itx-1 – InTestinal NeureXin-like in Caenorhabditis elegans

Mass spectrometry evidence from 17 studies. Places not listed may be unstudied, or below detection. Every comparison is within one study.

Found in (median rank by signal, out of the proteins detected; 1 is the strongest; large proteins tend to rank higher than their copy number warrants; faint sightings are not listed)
- intestine [#680 of 2100 (1 study)]
- young adult [#1100 of 5200 (2 studies, 790 to 1400)]
- larva [#1200 of 3300 (1 study)]
- dauer larva [#1500 of 3100 (1 study)]
- whole animal [#2100 of 5500 (2 studies, 1600 to 2600)]
- whole body [#2500 of 5100 (4 studies, 2400 to 2900)]
- whole organism [#2600 of 4500 (5 studies, 1600 to 3300)]

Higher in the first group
- insoluble protein aggregates from Caenorhabditis elegans; day 6 vs day 0, wild type: 1.6x (n=3)
- whole adult Caenorhabditis elegans worms fed E. coli HT115; adult day 12 vs adult day 2, both control RNAi: 2.4x (n=5)

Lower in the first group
- insoluble fraction of lysate from non-synchronized hsp-17 deletion Caenorhabditis elegans heated at 37 °C; added Sip1 vs no added chaperone: 1.8x (n=4)

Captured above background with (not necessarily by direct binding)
- immunoprecipitates from wild-type Caenorhabditis elegans at day 5 of adulthood; anti-Lys48-linked polyubiquitin IP vs anti-FLAG control IP: quantified only in K48 polyUb IP (n=3)

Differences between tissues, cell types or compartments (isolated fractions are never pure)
- Caenorhabditis elegans; gonad vs intestine, single-worm tissue: quantified only in intestine, 1 worm (n=6)
- Caenorhabditis elegans; gonad vs intestine, tissue pooled from five worms: quantified only in intestine, 5 worms (n=4)
- Caenorhabditis elegans; gonad vs intestine: quantified only in intestine (n=3)